PRMT7 Protein arginine N-methyltransferase, Chlorocebus sabaeus

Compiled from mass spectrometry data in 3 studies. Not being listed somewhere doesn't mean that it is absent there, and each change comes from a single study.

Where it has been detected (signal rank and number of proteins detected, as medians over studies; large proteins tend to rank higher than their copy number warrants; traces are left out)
- Vero E6 cells	#2100 of 5100 (2 studies, 1400 to 2800)
- Vero E6 cells (Chlorocebus sabaeus with Severe acute respiratory syndrome coronavirus 2)	#2300 of 5200 (2 studies, 2000 to 2700)
- COS-7 cells	#3800 of 7900 (1 study)